Drosophila melanogaster Fntb, Protein farnesyltransferase subunit beta

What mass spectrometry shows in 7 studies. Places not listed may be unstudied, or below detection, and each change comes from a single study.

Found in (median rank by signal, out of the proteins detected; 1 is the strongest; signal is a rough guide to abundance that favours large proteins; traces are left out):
* S2R+ cells: rank 1900 of 4200 (1 study)
* testis: rank 3100 of 5700 (1 study)
* head: rank 3500 of 5800 (2 studies, 3400 to 3600)
* prepupa: rank 3800 of 6900 (1 study)

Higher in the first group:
* fat body of third instar Drosophila melanogaster larvae; POLγ exonuclease-deficient mtDNA mutator vs tamas wild-type control: 2.2× (n=4)
* dissected guts of adult male Drosophila melanogaster; P. entomophila infection (6 h) vs uninfected: 1.6× (n=5)
* dissected guts of adult male Drosophila melanogaster; P. entomophila infection (16 h) vs uninfected: 1.6× (n=5)
* dissected guts of adult female Drosophila melanogaster; P. entomophila infection (16 h) vs uninfected: 2× (n=5)
* Drosophila S2R+ cells; Fl(2)d knockdown vs lacZ control knockdown: 1.5× (n=4)